# pmpcb (Mitochondrial-processing peptidase subunit beta) in Danio rerio

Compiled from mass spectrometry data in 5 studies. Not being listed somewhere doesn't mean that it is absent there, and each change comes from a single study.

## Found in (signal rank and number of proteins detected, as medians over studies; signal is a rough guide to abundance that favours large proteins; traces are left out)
* larva	rank 870 of 6000 (1 study)
* ventricle	rank 950 of 5000 (1 study)
* atrium	rank 1400 of 5300 (1 study)
* PAC2 cells	rank 1600 of 6400 (1 study)
* larval trunk	rank 2100 of 5700 (1 study)
* liver	rank 2800 of 5200 (1 study)